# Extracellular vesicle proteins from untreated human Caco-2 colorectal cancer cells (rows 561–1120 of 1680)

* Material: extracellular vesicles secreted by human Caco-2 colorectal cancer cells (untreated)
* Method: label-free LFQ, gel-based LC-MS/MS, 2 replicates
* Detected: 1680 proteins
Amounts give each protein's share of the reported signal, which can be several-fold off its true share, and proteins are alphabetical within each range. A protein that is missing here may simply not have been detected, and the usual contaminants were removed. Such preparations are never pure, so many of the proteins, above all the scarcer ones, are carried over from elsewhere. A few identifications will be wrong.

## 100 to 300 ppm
ATP-binding cassette sub-family C member 3 (ABCC3); ATP-binding cassette sub-family E member 1 (ABCE1); Cytoplasmic aconitate hydratase (ACO1); Long-chain-fatty-acid--CoA ligase 5 (ACSL5/ACSL6); Actin-like protein 8 (ACTL8); Alpha-centractin (ACTR1A); Adenosine deaminase (ADA); Adhesion G-protein coupled receptor G6 (ADGRG6); Aldo-keto reductase family 1 member A1 (AKR1A1); Aldo-keto reductase family 1 member D1 (AKR1D1); 4-trimethylaminobutyraldehyde dehydrogenase (ALDH9A1); Anaphase-promoting complex subunit 7 (ANAPC7); AP-2 complex subunit alpha-1 (AP2A1); Acylamino-acid-releasing enzyme (APEH); Amyloid-beta precursor protein (APP); DCC-interacting protein 13-beta (APPL2).
Rho GTPase-activating protein 18 (ARHGAP18); Actin-related protein 2/3 complex subunit 4 (ARPC4); Arrestin domain-containing protein 1 (ARRDC1); Argininosuccinate lyase (ASL); V-type proton ATPase subunit E 1 (ATP6V1E1/ATP6V1E2); BAR/IMD domain-containing adapter protein 2 (BAIAP2); Brain acid soluble protein 1 (BASP1); Basal cell adhesion molecule (BCAM); eIF5-mimic protein 2 (BZW1); Uncharacterized protein C2orf72 (C2orf72); Calreticulin (CALR); Calpain-1 catalytic subunit (CAPN1); Calpain-5 (CAPN5); Catalase (CAT); CD151 antigen (CD151); CD276 antigen (CD276).
Cingulin (CGN/CGNL1); Charged multivesicular body protein 4a (CHMP4A); H(+)/Cl(-) exchange transporter 5 (CLCN5/CLCN4); Cytosolic non-specific dipeptidase (CNDP2); Casein kinase II subunit alpha (CSNK2A1/CSNK2A3); Dipeptidyl peptidase 1 (CTSC); Acyl-CoA-binding protein (DBI); Drebrin (DBN1); Putative hydrolase DDAH2 (DDAH2); ATP-dependent RNA helicase DDX1 (DDX1); Probable ATP-dependent RNA helicase DDX5 (DDX5); Dynamin-2 (DNM2); Desmoglein-2 (DSG2); Endothelin-converting enzyme 1 (ECE1); Elongation factor 1-delta (EEF1D); Eukaryotic translation initiation factor 2 subunit 1 (EIF2S1).
Eukaryotic translation initiation factor 3 subunit B (EIF3B); Eukaryotic translation initiation factor 3 subunit C (EIF3C/EIF3CL); Eukaryotic translation initiation factor 3 subunit I (EIF3I); Eukaryotic translation initiation factor 3 subunit L (EIF3L); Eukaryotic initiation factor 4A-II (EIF4A2); ELAV-like protein 1 (ELAVL1/ELAVL2/ELAVL4); Band 4.1-like protein 1 (EPB41L1); Band 4.1-like protein 2 (EPB41L2); Epidermal growth factor receptor kinase substrate 8-like protein 3 (EPS8L3); Receptor tyrosine-protein kinase erbB-2 (ERBB2/ERBB4); Enhancer of rudimentary homolog (ERH); S-formylglutathione hydrolase (ESD); Phenylalanine--tRNA ligase alpha subunit (FARSA); Phenylalanine--tRNA ligase beta subunit (FARSB); F-box only protein 2 (FBXO2); Peptidyl-prolyl cis-trans isomerase FKBP4 (FKBP4).
Tyrosine-protein kinase FRK (FRK); Galactose mutarotase (GALM); Glycine--tRNA ligase (GARS1); Trifunctional purine biosynthetic protein adenosine-3 (GART); Glutaredoxin-3 (GLRX3); Guanine nucleotide-binding protein G(i) subunit alpha-3 (GNAI3); Golgi membrane protein 1 (GOLM1); Aspartate aminotransferase, cytoplasmic (GOT1); Growth factor receptor-bound protein 2 (GRB2); Glutathione synthetase (GSS); Guanylyl cyclase C (GUCY2C); Histone H2A type 1-C (H2AC6/H2AC25/H2AC4); Hephaestin (HEPH); Adenosine 5'-monophosphoramidase HINT1 (HINT1); Hydroxymethylglutaryl-CoA synthase, cytoplasmic (HMGCS1); Heterogeneous nuclear ribonucleoproteins A2/B1 (HNRNPA2B1).
Heterogeneous nuclear ribonucleoprotein D0 (HNRNPD); Heterogeneous nuclear ribonucleoprotein R (HNRNPR); Insulin-degrading enzyme (IDE); Immunoglobulin superfamily member 3 (IGSF3); Interleukin enhancer-binding factor 2 (ILF2); Integrin alpha-1 (ITGA1); Integrin beta-5 (ITGB5); Inositol-trisphosphate 3-kinase C (ITPKC); Importin subunit alpha-1 (KPNA2); GTPase KRas (KRAS); Laminin subunit beta-3 (LAMB3); Cytosol aminopeptidase (LAP3); Low-density lipoprotein receptor (LDLR); LIM domain and actin-binding protein 1 (LIMA1); Protein ERGIC-53 (LMAN1); Lanosterol synthase (LSS).
Leukotriene A-4 hydrolase (LTA4H); Mitogen-activated protein kinase kinase kinase kinase 4 (MAP4K4); Mitogen-activated protein kinase 1 (MAPK1/MAPK4); Methionine--tRNA ligase, cytoplasmic (MARS1); DNA replication licensing factor MCM3 (MCM3); DNA replication licensing factor MCM4 (MCM4); DNA replication licensing factor MCM5 (MCM5); Hepatocyte growth factor receptor (MET); MIT domain-containing protein 1 (MITD1); Interstitial collagenase (MMP1); MOB kinase activator 1A (MOB1A); MOB-like protein phocein (MOB4); Myelin protein zero-like protein 1 (MPZL1); Multivesicular body subunit 12B (MVB12B); Myosin regulatory light chain 12A (MYL12A/MYL12B/MYL9); Unconventional myosin-XVB (MYO15B).
Unconventional myosin-XVIIIa (MYO18A); Myogenesis-regulating glycosidase (MYORG); Nucleosome assembly protein 1-like 4 (NAP1L4); Nck-associated protein 1 (NCKAP1/NCKAP1L); NEDD4 family-interacting protein 2 (NDFIP2); Non-POU domain-containing octamer-binding protein (NONO); 28S rRNA (cytosine(4447)-C(5))-methyltransferase (NOP2); Nucleolar protein 56 (NOP56); NPC intracellular cholesterol transporter 1 (NPC1); Neuroplastin (NPTN); Nuclear mitotic apparatus protein 1 (NUMA1); Nuclear RNA export factor 1 (NXF1); Ornithine aminotransferase, mitochondrial (OAT); Ubiquitin thioesterase OTUB1 (OTUB1); P2X purinoceptor 4 (P2RX4); Platelet-activating factor acetylhydrolase IB subunit beta (PAFAH1B1).
Partitioning defective 6 homolog beta (PARD6B/PARD6A/PARD6G); Pre-B-cell leukemia transcription factor-interacting protein 1 (PBXIP1); Poly(rC)-binding protein 2 (PCBP2/PCBP3); Programmed cell death protein 10 (PDCD10); Xaa-Pro dipeptidase (PEPD); Phosphoglucomutase-1 (PGM1); Phosphatidylinositol 4-phosphate 3-kinase C2 domain-containing subunit alpha (PIK3C2A); 5'-3' exonuclease PLD3 (PLD3); Serine/threonine-protein phosphatase PP1-beta catalytic subunit (PPP1CB); Serine/threonine-protein phosphatase 2A catalytic subunit alpha isoform (PPP2CA); Glucosidase 2 subunit beta (PRKCSH); Protein arginine N-methyltransferase 1 (PRMT1); Endothelial protein C receptor (PROCR); Brain-specific serine protease 4 (PRSS22); 26S proteasome regulatory subunit 6A (PSMC3); 26S proteasome regulatory subunit 6B (PSMC4).
26S proteasome non-ATPase regulatory subunit 12 (PSMD12); 26S proteasome non-ATPase regulatory subunit 13 (PSMD13); 26S proteasome non-ATPase regulatory subunit 3 (PSMD3); 26S proteasome non-ATPase regulatory subunit 5 (PSMD5); Proteasome activator complex subunit 1 (PSME1); Polypyrimidine tract-binding protein 1 (PTBP1); Inactive tyrosine-protein kinase 7 (PTK7); Receptor-type tyrosine-protein phosphatase F (PTPRF); Receptor-type tyrosine-protein phosphatase eta (PTPRJ); Glycogen phosphorylase, liver form (PYGL); Glutamine--tRNA ligase (QARS1); Nicotinate-nucleotide pyrophosphorylase [carboxylating] (QPRT); Ras-related protein Rab-8A (RAB8A); Rac GTPase-activating protein 1 (RACGAP1); RNA-binding motif protein, X chromosome (RBMX); Receptor expression-enhancing protein 6 (REEP6).
Rho-related GTP-binding protein RhoF (RHOF); E3 ubiquitin-protein ligase RNF213 (RNF213); Rho-associated protein kinase 1 (ROCK1); Large ribosomal subunit protein uL5 (RPL11); Large ribosomal subunit protein uL13 (RPL13A/RPL13AP3); Large ribosomal subunit protein eL18 (RPL18); Large ribosomal subunit protein uL23 (RPL23A); Large ribosomal subunit protein uL4 (RPL4); Large ribosomal subunit protein uL30 (RPL7); Large ribosomal subunit protein eL8 (RPL7A); Dolichyl-diphosphooligosaccharide--protein glycosyltransferase subunit 1 (RPN1); Small ribosomal subunit protein eS12 (RPS12); Small ribosomal subunit protein eS27 (RPS27); Ribosomal protein S6 kinase alpha-3 (RPS6KA3/MAST3/MAST1/…); Small ribosomal subunit protein uS4 (RPS9); Ras-related protein R-Ras (RRAS).
RNA-splicing ligase RtcB homolog (RTCB); Specifically androgen-regulated gene protein (SARG); Serine--tRNA ligase, cytoplasmic (SARS1); Secretory carrier-associated membrane protein 3 (SCAMP3); Protein transport protein Sec23A (SEC23A); Septin-2 (SEPTIN2); Septin-7 (SEPTIN7/SEPTIN14); Septin-9 (SEPTIN9); Leukocyte elastase inhibitor (SERPINB1/SERPINI2); Serine hydroxymethyltransferase, cytosolic (SHMT1); Solute carrier family 15 member 1 (SLC15A1); Sialin (SLC17A5); Thiamine transporter 2 (SLC19A3); Sodium-dependent phosphate transporter 1 (SLC20A1); Chloride anion exchanger (SLC26A3); Equilibrative nucleoside transporter 1 (SLC29A1).
Solute carrier family 2, facilitated glucose transporter member 5 (SLC2A5); Zinc transporter ZIP10 (SLC39A10); Structural maintenance of chromosomes protein 3 (SMC3); Synaptosomal-associated protein 23 (SNAP23); Small nuclear ribonucleoprotein Sm D2 (SNRPD2); Beta-1-syntrophin (SNTB1); Sorbitol dehydrogenase (SORD); Serine palmitoyltransferase 1 (SPTLC1); Sorcin (SRI); START domain-containing protein 10 (STARD10); Serine/threonine-protein kinase 26 (STK26); Serine-threonine kinase receptor-associated protein (STRAP); Syntaxin-4 (STX4); Activated RNA polymerase II transcriptional coactivator p15 (SUB1); FACT complex subunit SPT16 (SUPT16H); Heterogeneous nuclear ribonucleoprotein Q (SYNCRIP).
Synaptogyrin-2 (SYNGR2); Transgelin (TAGLN); Serine/threonine-protein kinase TAO1 (TAOK1); TRPM8 channel-associated factor 1 (TCAF1); Testin (TES); Tubulointerstitial nephritis antigen-like (TINAGL1); Tight junction protein ZO-3 (TJP3); Transmembrane 9 superfamily member 4 (TM9SF4); Toll-interacting protein (TOLLIP); Tropomyosin alpha-4 chain (TPM4); Tripeptidyl-peptidase 1 (TPP1); Tubulin beta-2B chain (TUBB2B); Thioredoxin domain-containing protein 5 (TXNDC5); Ubiquitin-conjugating enzyme E2 L3 (UBE2L3); UL16-binding protein 2 (ULBP2/RAET1G/RAET1L); Serine/threonine-protein kinase ULK3 (ULK3).
Regulator of nonsense transcripts 1 (UPF1); Vesicle-associated membrane protein 8 (VAMP8); Vasodilator-stimulated phosphoprotein (VASP); Vacuolar protein sorting-associated protein 26A (VPS26A); Vacuolar protein sorting-associated protein 29 (VPS29); von Willebrand factor A domain-containing protein 2 (VWA2); WD repeat and FYVE domain-containing protein 1 (WDFY1); Exportin-1 (XPO1); Zinc finger CCCH-type antiviral protein 1 (ZC3HAV1/PARP12).

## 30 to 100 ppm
L-aminoadipate-semialdehyde dehydrogenase-phosphopantetheinyl transferase (AASDHPPT); ATP-binding cassette sub-family C member 4 (ABCC4); Active breakpoint cluster region-related protein (ABR); Acetyl-CoA carboxylase 1 (ACACA); Low molecular weight phosphotyrosine protein phosphatase (ACP1); Disintegrin and metalloproteinase domain-containing protein 17 (ADAM17); Adhesion G protein-coupled receptor E5 (ADGRE5); Alcohol dehydrogenase class-3 (ADH5); Adenylosuccinate lyase (ADSL); Adenylosuccinate synthetase isozyme 2 (ADSS2/ADSS1); Afadin (AFDN); Alkyldihydroxyacetonephosphate synthase, peroxisomal (AGPS); Aldo-keto reductase family 1 member C1 (AKR1C1/AKR1C4); Aldo-keto reductase family 1 member C2 (AKR1C2); Aflatoxin B1 aldehyde reductase member 2 (AKR7A2); Alpha-aminoadipic semialdehyde dehydrogenase (ALDH7A1); AP-1 complex subunit gamma-1 (AP1G1); AP-1 complex subunit mu-2 (AP1M2); AP-2 complex subunit alpha-2 (AP2A2); AP-2 complex subunit mu (AP2M1); ADP-ribosylation factor 6 (ARF6); Brefeldin A-inhibited guanine nucleotide-exchange protein 2 (ARFGEF2); Rho GTPase-activating protein 1 (ARHGAP1); Rho GTPase-activating protein 12 (ARHGAP12); ADP-ribosylation factor-like protein 15 (ARL15); Damage-control phosphatase ARMT1 (ARMT1); Actin-related protein 2/3 complex subunit 1A (ARPC1A); Sarcoplasmic/endoplasmic reticulum calcium ATPase 2 (ATP2A2/ATP2A3); Plasma membrane calcium-transporting ATPase 4 (ATP2B4); Calcium-transporting ATPase type 2C member 1 (ATP2C1).
V-type proton ATPase subunit d 1 (ATP6V0D1); V-type proton ATPase subunit C 1 (ATP6V1C1); V-type proton ATPase subunit G 1 (ATP6V1G1/ATP6V1G2); V-type proton ATPase subunit H (ATP6V1H); Phospholipid-transporting ATPase IA (ATP8A1); Probable phospholipid-transporting ATPase IIA (ATP9A/ATP9B); Attractin (ATRN); BAR/IMD domain-containing adapter protein 2-like 1 (BAIAP2L1); Barrier-to-autointegration factor (BANF1); B-cell receptor-associated protein 31 (BCAP31); Breakpoint cluster region protein (BCR); Mitotic checkpoint protein BUB3 (BUB3); Carbonic anhydrase 9 (CA9); Calumenin (CALU); Calnexin (CANX/CLGN); Calpain-2 catalytic subunit (CAPN2); Calpain small subunit 1 (CAPNS1/CAPNS2); F-actin-uncapping protein LRRC16A (CARMIL1); Cell cycle and apoptosis regulator protein 2 (CCAR2); CD44 antigen (CD44); CUB domain-containing protein 1 (CDCP1); Cadherin-related family member 2 (CDHR2); Cell adhesion molecule CEACAM5 (CEACAM5); Centrosomal protein of 55 kDa (CEP55); Cofilin-2 (CFL2); Cysteine and histidine-rich domain-containing protein 1 (CHORDC1); Claudin-4 (CLDN4); N-acylneuraminate cytidylyltransferase (CMAS); Calponin-2 (CNN2); CCR4-NOT transcription complex subunit 1 (CNOT1).
Coatomer subunit epsilon (COPE); Carboxypeptidase N catalytic chain (CPN1); Copine-8 (CPNE8/CPNE5); Cysteine-rich motor neuron 1 protein (CRIM1); Quinone oxidoreductase (CRYZ); Citrate synthase, mitochondrial (CS); Casein kinase I isoform alpha (CSNK1A1/CSNK1A1L); Casein kinase II subunit beta (CSNK2B); Cystatin-B (CSTB); Cytochrome b5 type B (CYB5B); Cytochrome b-245 light chain (CYBA); CYFIP-related Rac1 interactor B (CYRIB/CYRIA); Cysteine-rich and transmembrane domain-containing protein 1 (CYSTM1); Disheveled-associated activator of morphogenesis 1 (DAAM1); Dystroglycan 1 (DAG1); Dynactin subunit 1 (DCTN1); N(G),N(G)-dimethylarginine dimethylaminohydrolase 1 (DDAH1); Epithelial discoidin domain-containing receptor 1 (DDR1/DDR2); D-dopachrome decarboxylase (DDT/DDTL); Nucleolar RNA helicase 2 (DDX21/DDX50); Probable ATP-dependent RNA helicase DDX6 (DDX6); 7-dehydrocholesterol reductase (DHCR7); ATP-dependent RNA helicase DHX15 (DHX15); Disks large homolog 1 (DLG1); DnaJ homolog subfamily B member 1 (DNAJB1); DnaJ homolog subfamily B member 11 (DNAJB11); DnaJ homolog subfamily C member 7 (DNAJC7); Dedicator of cytokinesis protein 9 (DOCK9); Developmentally-regulated GTP-binding protein 1 (DRG1); Elongation factor 1-beta (EEF1B2).
Protein EFR3 homolog A (EFR3A/EFR3B); Eukaryotic translation initiation factor 3 subunit E (EIF3E); Eukaryotic translation initiation factor 3 subunit F (EIF3F); Eukaryotic translation initiation factor 5 (EIF5); Eukaryotic translation initiation factor 6 (EIF6); Echinoderm microtubule-associated protein-like 4 (EML4); Endonuclease domain-containing 1 protein (ENDOD1); Band 4.1-like protein 5 (EPB41L5); Epoxide hydrolase 1 (EPHX1); Epiplakin (EPPK1); Epidermal growth factor receptor kinase substrate 8-like protein 1 (EPS8L1); Endoplasmic reticulum-Golgi intermediate compartment protein 1 (ERGIC1); Endoplasmic reticulum-Golgi intermediate compartment protein 3 (ERGIC3); Endoplasmic reticulum resident protein 29 (ERP29); Eukaryotic peptide chain release factor subunit 1 (ETF1); Exocyst complex component 4 (EXOC4); Exocyst complex component 7 (EXOC7); Exocyst complex component 8 (EXOC8); Protein FAM234A (FAM234A); Choline/ethanolamine transporter FLVCR1 (FLVCR1); Choline/ethanolamine transporter FLVCR2 (FLVCR2); Fibromodulin (FMOD); Galactokinase (GALK1); Polypeptide N-acetylgalactosaminyltransferase 3 (GALNT3); Guanine deaminase (GDA); Rab GDP dissociation inhibitor alpha (GDI1); Alpha-galactosidase A (GLA); Glyoxalase domain-containing protein 4 (GLOD4); Glutaredoxin-1 (GLRX); Ganglioside GM2 activator (GM2A).
GMP synthase [glutamine-hydrolyzing] (GMPS); Glucosamine-6-phosphate deaminase 1 (GNPDA1); N-acetylglucosamine-6-sulfatase (GNS); Golgi integral membrane protein 4 (GOLIM4); Glypican-1 (GPC1); Glycerol-3-phosphate dehydrogenase [NAD(+)], cytoplasmic (GPD1); Eukaryotic peptide chain release factor GTP-binding subunit ERF3A (GSPT1/GSPT2); Glutathione reductase, mitochondrial (GSR); Glycogenin-1 (GYG1); Histone H1.2 (H1-2/H1-1/H1-6); Histidine--tRNA ligase, cytoplasmic (HARS1); Vigilin (HDLBP); Heme-binding protein 1 (HEBP1); High mobility group protein B1 (HMGB1/HMGB1P1); Heterogeneous nuclear ribonucleoprotein A3 (HNRNPA3); Heterogeneous nuclear ribonucleoprotein H3 (HNRNPH3); Heterogeneous nuclear ribonucleoprotein L (HNRNPL); Heterogeneous nuclear ribonucleoprotein U-like protein 2 (HNRNPUL2); 60 kDa heat shock protein, mitochondrial (HSPD1); Isoleucine--tRNA ligase, cytoplasmic (IARS1); Interleukin-6 receptor subunit beta (IL6ST); Ras GTPase-activating-like protein IQGAP3 (IQGAP3); Isochorismatase domain-containing protein 1 (ISOC1); Integral membrane protein 2C (ITM2C); Tyrosine-protein kinase JAK1 (JAK1); Kalirin (KALRN/ARHGEF25); Kinesin-like protein KIF23 (KIF23); Kinesin light chain 4 (KLC4/KLC3); Leucine--tRNA ligase, cytoplasmic (LARS1); Lysosomal cobalamin transport escort protein LMBD1 (LMBRD1).
LIM domain only protein 7 (LMO7); Serine/threonine-protein kinase LMTK2 (LMTK2); Leucine-rich alpha-2-glycoprotein (LRG1); Leucine-rich repeat-containing protein 1 (LRRC1); Leucine-rich repeat-containing protein 59 (LRRC59); Tyrosine-protein kinase Lyn (LYN); Protein MAL2 (MAL2); Alpha-mannosidase 2 (MAN2A1); Mitogen-activated protein kinase 13 (MAPK13); Serine/threonine-protein kinase MARK2 (MARK2); S-adenosylmethionine synthase isoform type-2 (MAT2A); DNA replication licensing factor MCM6 (MCM6); E3 ubiquitin-protein ligase MGRN1 (MGRN1/RNF157); Macrophage migration inhibitory factor (MIF); Myeloid leukemia factor 2 (MLF2); Myelin protein zero-like protein 2 (MPZL2); Myocardin-related transcription factor B (MRTFB); DNA mismatch repair protein Msh2 (MSH2); Multivesicular body subunit 12A (MVB12A); Myosin-10 (MYH10); Unconventional myosin-VIIb (MYO7B); N-acetylneuraminate-9-phosphate synthase (NANS); Nucleosome assembly protein 1-like 1 (NAP1L1); Gamma-soluble NSF attachment protein (NAPG); Nicotinate phosphoribosyltransferase (NAPRT); Protein NDNF (NDNF); Protein NDRG3 (NDRG3); Nuclear factor NF-kappa-B p105 subunit (NFKB1); NHS-like protein 3 (NHSL3); Nidogen-1 (NID1).
NACHT, LRR and PYD domains-containing protein 2 (NLRP2); Glycylpeptide N-tetradecanoyltransferase 1 (NMT1/NMT2); Nucleolar protein 58 (NOP58); Nephronectin (NPNT); Vesicle-fusing ATPase (NSF); Nuclear migration protein nudC (NUDC); Inositol polyphosphate 5-phosphatase OCRL (OCRL); Prolyl 4-hydroxylase subunit alpha-1 (P4HA1); Serine/threonine-protein kinase PAK 2 (PAK2); Serine/threonine-protein kinase PAK 4 (PAK4/PAK5); Protein mono-ADP-ribosyltransferase PARP4 (PARP4); InaD-like protein (PATJ); Myomegalin (PDE4DIP); PDZ and LIM domain protein 5 (PDLIM5); ATP-dependent 6-phosphofructokinase, liver type (PFKL); Glycerol-3-phosphate phosphatase (PGP); Type 1 phosphatidylinositol 4,5-bisphosphate 4-phosphatase (PIP4P1/PIP4P2); Phosphatidylinositol transfer protein beta isoform (PITPNB); Serine/threonine-protein kinase N2 (PKN2); Perilipin-3 (PLIN3); Procollagen-lysine,2-oxoglutarate 5-dioxygenase 1 (PLOD1); Phospholipid phosphatase 1 (PLPP1); Plastin-1 (PLS1); Protein POF1B (POF1B); Protein phosphatase methylesterase 1 (PPME1); Protein phosphatase 3 catalytic subunit alpha (PPP3CA); Serine/threonine-protein phosphatase 5 (PPP5C); cAMP-dependent protein kinase type I-alpha regulatory subunit (PRKAR1A); Protein kinase C delta type (PRKCD); Pre-mRNA-processing factor 19 (PRPF19).
Serine protease 23 (PRSS23); Proteasome subunit alpha type-1 (PSMA1); Proteasome subunit alpha type-3 (PSMA3); Proteasome subunit alpha type-6 (PSMA6); Proteasome subunit alpha type-7 (PSMA7/PSMA8); Proteasome subunit beta type-4 (PSMB4); Proteasome subunit beta type-5 (PSMB5); Proteasome subunit beta type-6 (PSMB6); 26S proteasome non-ATPase regulatory subunit 1 (PSMD1); 26S proteasome non-ATPase regulatory subunit 7 (PSMD7); Proteasome activator complex subunit 2 (PSME2); Receptor-type tyrosine-protein phosphatase alpha (PTPRA); Paxillin (PXN); Glycogen phosphorylase, brain form (PYGB); Ras-related protein Rab-13 (RAB13/RAB3C); Ras-related protein Rab-14 (RAB14); Ras-related protein Rab-2A (RAB2A); Ras-related protein Rab-5B (RAB5B); Ras-related protein Ral-A (RALA); Ran GTPase-activating protein 1 (RANGAP1); Histone-binding protein RBBP4 (RBBP4); Protein RCC2 (RCC2); Rhophilin-2 (RHPN2/RHPN2P1); Ribonuclease 4 (RNASE4); E3 ubiquitin-protein ligase RNF128 (RNF128); Aminopeptidase B (RNPEP); Large ribosomal subunit protein eL13 (RPL13); Large ribosomal subunit protein eL15 (RPL15); Large ribosomal subunit protein eL24 (RPL24); Large ribosomal subunit protein uL15 (RPL27A).
Large ribosomal subunit protein eL30 (RPL30); Small ribosomal subunit protein uS11 (RPS14); Small ribosomal subunit protein uS8 (RPS15A); Small ribosomal subunit protein eS25 (RPS25); Ras-related protein R-Ras2 (RRAS2); Protein S100-A16 (S100A16); Protein S100-A6 (S100A6); Protein S100-A8 (S100A8); Secretory carrier-associated membrane protein 2 (SCAMP2); Syndecan-1 (SDC1); 45 kDa calcium-binding protein (SDF4); Vesicle-trafficking protein SEC22b (SEC22B); Protein transport protein Sec24C (SEC24C); Protein transport protein Sec31A (SEC31A); Septin-11 (SEPTIN11); Serine incorporator 3 (SERINC3); SH3 domain-containing kinase-binding protein 1 (SH3KBP1); SH3 and multiple ankyrin repeat domains protein 2 (SHANK2); SID1 transmembrane family member 2 (SIDT2); Solute carrier family 12 member 7 (SLC12A7); Reduced folate transporter (SLC19A1); Sodium-dependent phosphate transporter 2 (SLC20A2); Solute carrier family 23 member 1 (SLC23A1); Proton-coupled zinc antiporter SLC30A1 (SLC30A1); Adenosine 3'-phospho 5'-phosphosulfate transporter 1 (SLC35B2); Zinc transporter ZIP4 (SLC39A4); Amino acid transporter heavy chain SLC3A1 (SLC3A1); Anion exchange protein 2 (SLC4A2); Sodium-dependent multivitamin transporter (SLC5A6); Sodium- and chloride-dependent taurine transporter (SLC6A6/SLC6A13/SLC6A11).
Cationic amino acid transporter 2 (SLC7A2); Structural maintenance of chromosomes protein 2 (SMC2); Structural maintenance of chromosomes protein 4 (SMC4); Small nuclear ribonucleoprotein Sm D3 (SNRPD3); Sorting nexin-2 (SNX2); Sorting nexin-9 (SNX9); Superoxide dismutase [Cu-Zn] (SOD1); Sortilin-related receptor (SORL1); C-Jun-amino-terminal kinase-interacting protein 4 (SPAG9/MAPK8IP3); Spermidine synthase (SRM); Signal recognition particle subunit SRP72 (SRP72); Serine/arginine-rich splicing factor 2 (SRSF2); Serine/arginine-rich splicing factor 6 (SRSF6); Lupus La protein (SSB); Suppressor of tumorigenicity 14 protein (ST14); E3 ubiquitin-protein ligase CHIP (STUB1); Syntaxin-12 (STX12); Syntaxin-binding protein 3 (STXBP3); Protein SGT1 homolog (SUGT1); Sulfotransferase 2A1 (SULT2A1); TAR DNA-binding protein 43 (TARDBP); Tubulin-folding cofactor B (TBCB); Serine/threonine-protein kinase TBK1 (TBK1/IKBKE); TGF-beta receptor type-2 (TGFBR2); Tight junction protein 2 (TJP2); Transmembrane 9 superfamily member 3 (TM9SF3); Transmembrane emp24 domain-containing protein 10 (TMED10); Transmembrane emp24 domain-containing protein 9 (TMED9); Transportin-3 (TNPO3); E3 ubiquitin/ISG15 ligase TRIM25 (TRIM25).
Transcription intermediary factor 1-beta (TRIM28); Cdc42-interacting protein 4 (TRIP10); Tetratricopeptide repeat protein 7A (TTC7A); Tubulin--tyrosine ligase-like protein 12 (TTLL12); Tubulin alpha-1C chain (TUBA1C); Tubulin alpha-4A chain (TUBA4A); Tubulin gamma-1 chain (TUBG1/TUBG2); NEDD8-conjugating enzyme Ubc12 (UBE2M); Ubiquitin conjugation factor E4 A (UBE4A); E3 ubiquitin-protein ligase UBR4 (UBR4); General vesicular transport factor p115 (USO1/DENND4C); Ubiquitin carboxyl-terminal hydrolase 7 (USP7); Utrophin (UTRN); Vesicle-associated membrane protein 3 (VAMP3); Vesicle-associated membrane protein-associated protein A (VAPA); Valine--tRNA ligase (VARS1); von Willebrand factor A domain-containing protein 1 (VWA1); Tryptophan--tRNA ligase, cytoplasmic (WARS1); Actin-binding protein WASF2 (WASF2); WASH complex subunit 2A (WASHC2A/WASHC2C); Actin nucleation-promoting factor WASL (WASL); WW domain-binding protein 2 (WBP2); WD repeat-containing protein 18 (WDR18); WD repeat-containing protein 82 (WDR82); Xaa-Pro aminopeptidase 1 (XPNPEP1); Exportin-7 (XPO7); Palmitoyltransferase ZDHHC5 (ZDHHC5).